**OTU2 – OVARIAN TUMOR DOMAIN-containing deubiquitinating enzyme 2, Arabidopsis thaliana**

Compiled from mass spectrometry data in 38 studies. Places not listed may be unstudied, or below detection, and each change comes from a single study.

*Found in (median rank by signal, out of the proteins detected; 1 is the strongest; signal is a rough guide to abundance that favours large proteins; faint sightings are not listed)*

* cell suspension culture; rank 880 of 4800 (1 study)
* cultured cells; rank 1300 of 3500 (3 studies, 1200 to 2700)
* leaf; rank 1300 of 3000 (3 studies, 960 to 2200)
* seedling; rank 1700 of 4500 (16 studies, middle half 1300 to 2300)
* whole plant; rank 2200 of 4900 (3 studies, 1600 to 3600)
* shoot; rank 2100 of 4400 (5 studies, 1300 to 4000)
* rosette; rank 2200 of 4600 (2 studies)
* leaf epidermis; rank 2100 of 3700 (1 study)
* root; rank 3000 of 6600 (5 studies, 1500 to 3800)
* leaf epidermis (Arabidopsis thaliana with Fusarium graminearum); rank 2300 of 3600 (1 study)
* seed; rank 4400 of 7800 (1 study)

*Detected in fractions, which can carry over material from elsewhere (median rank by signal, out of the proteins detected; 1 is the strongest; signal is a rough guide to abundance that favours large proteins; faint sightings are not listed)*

* cell suspension culture, soluble fraction; rank 350 of 6000 (1 study)

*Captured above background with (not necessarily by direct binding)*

* transgenic Arabidopsis thaliana seedlings expressing TurboID fusions, grown 16 days on 14N or 15N medium | BIN2-YFP-TurboID vs YFP-YFP-TurboID proximity labeling | 4.9× (n=2)

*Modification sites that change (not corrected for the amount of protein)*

* K208 ubiquitination (K-ε-GG) (Q9LPT6): 10-day-old Arabidopsis thaliana seedlings | dexamethasone (10 µM, 6 h, VND7 induction) vs mock, in VND7-VP16-GR line | 2.1× higher (n=4)